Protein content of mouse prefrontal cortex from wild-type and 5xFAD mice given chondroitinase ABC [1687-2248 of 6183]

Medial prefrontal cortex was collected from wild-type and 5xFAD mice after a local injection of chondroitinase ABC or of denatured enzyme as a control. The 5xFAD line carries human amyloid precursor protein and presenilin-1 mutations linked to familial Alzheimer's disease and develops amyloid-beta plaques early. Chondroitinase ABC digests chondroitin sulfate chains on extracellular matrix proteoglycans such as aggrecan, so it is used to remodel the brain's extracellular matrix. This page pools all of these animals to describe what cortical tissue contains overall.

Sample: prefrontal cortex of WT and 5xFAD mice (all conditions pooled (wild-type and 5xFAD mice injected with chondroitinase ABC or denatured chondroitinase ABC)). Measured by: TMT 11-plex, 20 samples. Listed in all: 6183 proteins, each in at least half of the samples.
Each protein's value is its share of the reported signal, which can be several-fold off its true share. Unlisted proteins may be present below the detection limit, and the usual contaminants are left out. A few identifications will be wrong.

Rpl18a: 0.016%; Cdc42ep4: 0.016%; Pnp: 0.016%; Cdk14: 0.016%; Itgb1: 0.016%; Cul4a: 0.016%; Sub1: 0.016%; Srm: 0.016%; Celf1: 0.016%; Rpl8: 0.016%; Sema7a: 0.016%; Rbbp9: 0.016%; Comt: 0.016%; Rgs7bp: 0.016%; Ppm1a: 0.016%; Mia3: 0.016%; Dock7: 0.016%; Hmgcl: 0.016%; Srrt: 0.016%.
Hnrnpa0: 0.016%; Cat: 0.016%; Pgls: 0.016%; Tars3: 0.016%; Reps1: 0.016%; Hars1: 0.016%; Akr1b10: 0.016%; Mras: 0.016%; Aimp1: 0.016%; Hnrnpd: 0.016%; D430041D05Rik: 0.016%; Mog: 0.016%; Katnal1: 0.016%; Nedd8: 0.016%; Rcn2: 0.016%; Ranbp3: 0.016%; Grm7: 0.016%; Hnrnpf: 0.016%; Ago2: 0.016%.
Ampd3: 0.016%; Tnik: 0.016%; Sgta: 0.016%; Upf2: 0.016%; Wbp2: 0.016%; Vps16: 0.016%; Itgb8: 0.016%; Ahcyl2: 0.016%; Fkbp2: 0.016%; Mapk3: 0.016%; Chtop: 0.016%; Tppp3: 0.016%; Atp13a1: 0.016%; Larp1: 0.016%; Rab39b: 0.016%; Dynlrb1: 0.016%; Drg2: 0.016%; Hba-a1: 0.016%; Fnbp1: 0.016%.
Chn1: 0.016%; Ahsg: 0.016%; Cox6a1: 0.016%; Elfn2: 0.016%; Tsc2: 0.016%; Mycbp2: 0.016%; Hecw2: 0.016%; Tmed2: 0.016%; Sparcl1: 0.016%; Dgkz: 0.016%; Braf: 0.016%; Gucy1a1: 0.016%; Arhgef11: 0.016%; Aldh1a1: 0.015%; Apc: 0.015%; Bsg: 0.015%; Rap1b: 0.015%; Uchl5: 0.015%; Zfp638: 0.015%.
Psd: 0.015%; Ildr2: 0.015%; Ube2z: 0.015%; Txndc5: 0.015%; Dctn3: 0.015%; Sart3: 0.015%; Itgb2: 0.015%; Cd34: 0.015%; Pdk3: 0.015%; Rpl31: 0.015%; Fto: 0.015%; Rftn2: 0.015%; Serpinb6a: 0.015%; Fgg: 0.015%; Gpc1: 0.015%; Gss: 0.015%; Cad: 0.015%; Trappc12: 0.015%; Comtd1: 0.015%.
Cenpv: 0.015%; Dusp3: 0.015%; Snph: 0.015%; Rap2b: 0.015%; Appl2: 0.015%; Pak2: 0.015%; Slc39a10: 0.015%; Arl3: 0.015%; Micu1: 0.015%; Wipi2: 0.015%; Nop58: 0.015%; Tpd52: 0.015%; Rpl9-ps6: 0.015%; Cap2: 0.015%; Lnpk: 0.015%; Nif3l1: 0.015%; Bcat1: 0.015%; Pgrmc1: 0.015%; Taok1: 0.015%.
Trappc11: 0.015%; Akr1e2: 0.015%; Trpv2: 0.015%; Mlycd: 0.015%; Abhd6: 0.015%; Ranbp9: 0.015%; Psmb3: 0.015%; Cacybp: 0.015%; Cdv3: 0.015%; Rap1gds1: 0.015%; Ociad1: 0.015%; Stk32c: 0.015%; Gstz1: 0.015%; Ilk: 0.015%; Tm9sf2: 0.015%; H1f0: 0.015%; Stk24: 0.015%; Numb: 0.015%; Scn2b: 0.015%.
Rpl10l: 0.015%; Rgs6: 0.015%; Serpinh1: 0.015%; Csnk2b: 0.015%; Fyn: 0.015%; Tomm22: 0.015%; Armc10: 0.015%; Oscp1: 0.015%; Cops7a: 0.015%; Rin1: 0.015%; Pdk2: 0.015%; Chd4: 0.015%; Ptcd3: 0.015%; Lnpep: 0.015%; Slc25a23: 0.015%; Sema4d: 0.015%; Gtf2i: 0.015%; Cul4b: 0.015%; Cp: 0.015%.
Fis1: 0.015%; Tbc1d15: 0.015%; Scyl2: 0.015%; Psmb7: 0.015%; Stoml2: 0.015%; Isyna1: 0.015%; Ly6h: 0.015%; Llgl1: 0.015%; Cntn4: 0.015%; Akt1: 0.015%; Nlgn2: 0.015%; Slc25a18: 0.015%; Gtpbp1: 0.015%; Rpl27: 0.015%; Ndrg3: 0.015%; Gcc2: 0.015%; Pdxdc1: 0.015%; Eif3i: 0.015%; Psmd5: 0.015%.
Armc6: 0.015%; Endod1: 0.015%; Isoc2a: 0.015%; Strn4: 0.015%; Cryzl1: 0.015%; Pnpla8: 0.015%; Psmd8: 0.015%; Kpna3: 0.015%; Mtpn: 0.015%; Gsk3a: 0.015%; Sf3a3: 0.015%; Vps33b: 0.015%; Pmpca: 0.015%; Vps33a: 0.015%; Nudt21: 0.015%; Smchd1: 0.015%; Eif2s2: 0.015%; Map3k5: 0.015%; Atpaf1: 0.015%.
Psmd7: 0.015%; Actr1b: 0.015%; Cfh: 0.014%; Smap1: 0.014%; Usp47: 0.014%; Chp1: 0.014%; Pfdn2: 0.014%; Ddt: 0.014%; Hdac6: 0.014%; Sik3: 0.014%; Rpl18: 0.014%; Abi2: 0.014%; Smap2: 0.014%; Slc25a25: 0.014%; Lin7a: 0.014%; Esyt1: 0.014%; Enpp6: 0.014%; Golga3: 0.014%; Acyp2: 0.014%.
Plcd1: 0.014%; Supt16: 0.014%; Plpp3: 0.014%; Prrc2a: 0.014%; Rpl27a: 0.014%; Brk1: 0.014%; Psmb6: 0.014%; Pepd: 0.014%; Rsu1: 0.014%; Ppp6r2: 0.014%; Bmpr2: 0.014%; Tbcb: 0.014%; Znfx1: 0.014%; Cnnm1: 0.014%; Get3: 0.014%; Ndufaf2: 0.014%; Esyt2: 0.014%; Magi3: 0.014%; Sdr39u1: 0.014%.
Sh3glb1: 0.014%; Csmd2: 0.014%; Ppt1: 0.014%; Coasy: 0.014%; Pycr2: 0.014%; Nell2: 0.014%; Txnrd2: 0.014%; Sorcs2: 0.014%; Ipcef1: 0.014%; Wdr26: 0.014%; Echdc1: 0.014%; Son: 0.014%; Dnajc8: 0.014%; Mecr: 0.014%; Fga: 0.014%; Pcdh10: 0.014%; Nt5c2: 0.014%; Fam114a2: 0.014%; Apeh: 0.014%.
Me2: 0.014%; Sema4a: 0.014%; Wdr13: 0.014%; Cd47: 0.014%; Gabrb2: 0.014%; Elmo1: 0.014%; Pafah1b3: 0.014%; Rpl14: 0.014%; Aacs: 0.014%; Myg1: 0.014%; Fam120c: 0.014%; Slc27a1: 0.014%; Pigt: 0.014%; Atl3: 0.014%; Naxe: 0.014%; Mtdh: 0.014%; Gng13: 0.014%; Prpsap2: 0.014%; Cacng8: 0.014%.
Eci1: 0.014%; Timm13: 0.014%; Prkcsh: 0.014%; Il1rapl1: 0.014%; Arhgef9: 0.014%; Ptgr2: 0.014%; Vti1a: 0.014%; Sec13: 0.014%; Cmtr1: 0.014%; Ak2: 0.014%; Impdh2: 0.014%; Timm9: 0.014%; Shmt2: 0.014%; Pcdhgc5: 0.014%; Setd3: 0.014%; Grm1: 0.014%; Snrpa1: 0.014%; Ppp1r12b: 0.014%; Rpl26: 0.014%.
Slc1a4: 0.014%; Pde4b: 0.014%; Denr: 0.014%; Ubr1: 0.014%; Grid1: 0.014%; Gnb4: 0.014%; Sdk2: 0.014%; Atp2c1: 0.014%; Magohb: 0.014%; Arvcf: 0.014%; Kidins220: 0.014%; Man2c1: 0.014%; Dcps: 0.014%; Mark3: 0.014%; Pex19: 0.014%; Kifbp: 0.014%; Rpl32: 0.014%; Smc1a: 0.014%; Abcf2: 0.014%.
Atp5mg: 0.014%; Acsl5: 0.014%; Ndrg4: 0.014%; Eef1d: 0.014%; Ccdc93: 0.013%; Pgam5: 0.013%; Micos13: 0.013%; Csnk2b-Ly6g5b: 0.013%; Ppip5k1: 0.013%; Ptprn2: 0.013%; Efl1: 0.013%; Heatr5b: 0.013%; Syap1: 0.013%; Dnajc16: 0.013%; Qki: 0.013%; Slmap: 0.013%; Adgrb3: 0.013%; Tars2: 0.013%; Lpgat1: 0.013%.
Dnajb4: 0.013%; Preb: 0.013%; Pdcd6: 0.013%; GLOBIN domain-containing protein (Q9CY06): 0.013%; Pick1: 0.013%; Pcyox1l: 0.013%; Ppm1b: 0.013%; Blvrb: 0.013%; Apoo: 0.013%; Cdh11: 0.013%; Tbc1d10a: 0.013%; Tmpo: 0.013%; Vps28: 0.013%; Nans: 0.013%; Nit1: 0.013%; Dmwd: 0.013%; Dtd1: 0.013%; Eif3k: 0.013%; Gcdh: 0.013%.
H3-3a: 0.013%; Rps23: 0.013%; Hsdl1: 0.013%; L2hgdh: 0.013%; Ech1: 0.013%; Srpk2: 0.013%; Fmnl2: 0.013%; Pcdh7: 0.013%; Atg16l1: 0.013%; Srsf3: 0.013%; Epn2: 0.013%; Rmdn3: 0.013%; Dtna: 0.013%; Rab21: 0.013%; Sarm1: 0.013%; Lrrc40: 0.013%; Nit2: 0.013%; Herc1: 0.013%; Stxbp3: 0.013%.
Sgsm1: 0.013%; Ube4b: 0.013%; Mtmr9: 0.013%; Rpl35a: 0.013%; Pdlim5: 0.013%; Gmfb: 0.013%; Fkbp8: 0.013%; Dis3l2: 0.013%; Snrnp70: 0.013%; Slc7a14: 0.013%; Mrpl37: 0.013%; Luzp1: 0.013%; Ndufa6: 0.013%; Idi1: 0.013%; Apoa1: 0.013%; Syt17: 0.013%; Sugp2: 0.013%; Arl8b: 0.013%; Pea15: 0.013%.
Cadm4: 0.013%; Actl6b: 0.013%; Elp2: 0.013%; Hnrnpc: 0.013%; Usp19: 0.013%; Strbp: 0.013%; Rilpl1: 0.013%; Snx12: 0.013%; Sh3kbp1: 0.013%; Dock1: 0.013%; G3bp1: 0.013%; Nipsnap3b: 0.013%; Trappc14: 0.013%; Cacnb4: 0.013%; Vps4a: 0.013%; Sh3bgrl3: 0.013%; Dazap1: 0.013%; Atp5j2: 0.013%; Trappc4: 0.013%.
Timm10: 0.013%; Usp8: 0.013%; Gpsm1: 0.013%; Ergic1: 0.013%; Tmem132b: 0.013%; Reep5: 0.013%; Wnk1: 0.013%; Mybbp1a: 0.013%; Zyx: 0.013%; Gstk1: 0.013%; Mta2: 0.013%; Cpsf6: 0.013%; Nova2: 0.013%; Smpd3: 0.012%; Jcad: 0.012%; Mtmr7: 0.012%; Pmpcb: 0.012%; Prkacb: 0.012%; Stat3: 0.012%.
Bltp1: 0.012%; Pdp1: 0.012%; Rae1: 0.012%; Ttpal: 0.012%; Fah: 0.012%; Slc25a20: 0.012%; Rps18: 0.012%; Wipf2: 0.012%; Cyp2d22: 0.012%; Ccsap: 0.012%; Dab2ip: 0.012%; Coq9: 0.012%; S100A1: 0.012%; Cpne1: 0.012%; Smarca5: 0.012%; Slc25a27: 0.012%; Slc39a12: 0.012%; Mtnd5: 0.012%; Vps39: 0.012%.
Plekha5: 0.012%; Farsa: 0.012%; Prnp: 0.012%; Cspg4: 0.012%; Arih1: 0.012%; Prdx3: 0.012%; Itga6: 0.012%; Kif3b: 0.012%; Pafah1b2: 0.012%; Ankmy2: 0.012%; Lars2: 0.012%; Iqsec3: 0.012%; Nup155: 0.012%; Clptm1: 0.012%; Timm50: 0.012%; Pld3: 0.012%; Gm49368: 0.012%; Nrbp2: 0.012%; Lgi3: 0.012%.
C2cd2l: 0.012%; Nlrx1: 0.012%; Spire1: 0.012%; Rhog: 0.012%; Gga3: 0.012%; Lama1: 0.012%; Ankrd28: 0.012%; Cpd: 0.012%; Cdebp: 0.012%; Rab6a: 0.012%; Fbxo6: 0.012%; Thrap3: 0.012%; Neo1: 0.012%; Slc44a1: 0.012%; Setd7: 0.012%; Aldh3a2: 0.012%; Ddah2: 0.012%; Lzts3: 0.012%; Arl6: 0.012%.
Tsn: 0.012%; Cbr3: 0.012%; Tomm5: 0.012%; Ndufs5: 0.012%; Aimp2: 0.012%; Numbl: 0.012%; Zyg11b: 0.012%; Nfu1: 0.012%; Emc2: 0.012%; Lmtk2: 0.012%; Tecpr2: 0.012%; Carmil2: 0.012%; Limch1: 0.012%; Macroh2a2: 0.012%; Tkfc: 0.012%; Cpt1a: 0.012%; Sestd1: 0.012%; Irgq: 0.012%; Ptprj: 0.012%.
Aifm3: 0.012%; Strip1: 0.012%; Lxn: 0.012%; Chchd3: 0.012%; Cacnb3: 0.012%; Rab11fip2: 0.012%; Macrod1: 0.012%; Dgkg: 0.012%; Slc44a2: 0.012%; Mrpl12: 0.012%; Daam2: 0.012%; Fgf1a: 0.012%; Prkaca: 0.012%; Src: 0.012%; Ppa2: 0.012%; Gnpda2: 0.012%; Isca2: 0.012%; Lpcat4: 0.012%; Eif4a3: 0.012%.
Crkl: 0.012%; Rpl13: 0.012%; Ica1: 0.012%; Eif2a: 0.012%; Dnajc3: 0.012%; Metap2: 0.012%; Ric8a: 0.012%; Gpx1: 0.012%; Serpinb1a: 0.012%; Dgki: 0.012%; Washc2: 0.012%; Pitpnm3: 0.012%; Hcn2: 0.012%; Rad23a: 0.012%; Akt3: 0.012%; Atg3: 0.012%; Plcxd3: 0.012%; Arpc5l: 0.012%; Gnpda1: 0.012%.
Abcf1: 0.012%; Mat2b: 0.012%; Paip1: 0.012%; Ccdc47: 0.012%; Impact: 0.012%; Agtpbp1: 0.012%; Cirbp: 0.012%; Tbck: 0.012%; Slc12a6: 0.012%; Ksr1: 0.012%; Slc25a1: 0.012%; Trip11: 0.012%; Acads: 0.012%; Safb: 0.012%; Armt1: 0.012%; Tcea1: 0.012%; Eci2: 0.012%; Ggct: 0.012%; Pmm1: 0.012%.
Prpsap1: 0.012%; Msrb2: 0.012%; Gabra3: 0.012%; Rgs7: 0.012%; Sar1a: 0.012%; Map2k6: 0.012%; Acox1: 0.012%; Tax1bp1: 0.012%; Dhrs4: 0.012%; Ptrh2: 0.012%; Ctsz: 0.012%.